Title: Candida albicans orf19.7357 (Phosphopantothenate--cysteine ligase)

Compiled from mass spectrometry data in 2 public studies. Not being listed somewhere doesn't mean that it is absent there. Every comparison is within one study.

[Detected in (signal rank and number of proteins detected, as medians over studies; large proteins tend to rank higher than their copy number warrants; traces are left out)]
* cultured cells; no. 680 of 3300 (1 study)
* bone marrow-derived macrophages (Mus musculus with Candida albicans); no. 3800 of 9300 (1 study)

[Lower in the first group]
* Candida albicans SC5314 cells | Spider medium vs YNB minimal medium | 1.7x (n=4)